## Vitis vinifera VIT_18s0001g09670 (WPP domain-containing protein)

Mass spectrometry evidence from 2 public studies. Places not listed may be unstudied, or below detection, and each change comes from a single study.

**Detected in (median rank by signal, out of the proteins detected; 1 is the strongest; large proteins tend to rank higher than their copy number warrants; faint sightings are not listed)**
- leaf petiole  rank 650 of 3900 (1 study)
- leaf petiole (Vitis vinifera with Grapevine red blotch virus)  rank 920 of 4000 (1 study)
- berry mesocarp  rank 690 of 1400 (1 study)